Title: Actin (LOC123057740), Triticum aestivum

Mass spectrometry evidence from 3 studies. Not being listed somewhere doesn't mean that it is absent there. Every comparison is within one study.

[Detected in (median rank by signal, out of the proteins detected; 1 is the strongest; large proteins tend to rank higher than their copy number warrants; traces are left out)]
* sub-aleurone [no. 220 of 710 (1 study)]
* root [no. 760 of 6100 (1 study)]
* starchy endosperm [no. 300 of 830 (1 study)]
* endosperm transfer cells [no. 430 of 900 (1 study)]
* leaf [no. 950 of 4100 (1 study)]
* aleurone [no. 560 of 810 (1 study)]